## PA3199 YrdC-like domain-containing protein, Pseudomonas aeruginosa [Q9HZ41]

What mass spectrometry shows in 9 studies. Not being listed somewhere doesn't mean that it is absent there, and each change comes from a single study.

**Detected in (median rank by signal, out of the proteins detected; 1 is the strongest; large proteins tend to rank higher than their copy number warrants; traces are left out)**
- cultured cells | rank 1100 of 3500 (6 studies, 570 to 2300)
- cultured cells (Pseudomonas aeruginosa with Pseudomonas phage phiKZ) | rank 1700 of 3000 (2 studies, 1500 to 1900)
- cultured cells (Pseudomonas aeruginosa with Pseudomonas phage WCHPA-P1) | rank 2000 of 3400 (1 study)

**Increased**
- hydrogen peroxide (2 h) vs untreated 2 h control — Pseudomonas aeruginosa clinical isolate LESB58 grown in cation-adjusted Mueller-Hinton broth — 2.3x (n=4)
- 10 µM D3 vs DMSO — Pseudomonas aeruginosa PAO1 cells — 2x (n=4)

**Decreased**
- carbenicillin (4 h) vs untreated 4 h control — Pseudomonas aeruginosa clinical isolate LESB58 grown in cation-adjusted Mueller-Hinton broth — 1.9x (n=4)

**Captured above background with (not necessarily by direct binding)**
- heme probe IW39 vs DMSO, cells grown in LB medium — probe-labelled, biotin-enriched proteins from Pseudomonas aeruginosa PAO1 cells — 2.8x (n=4)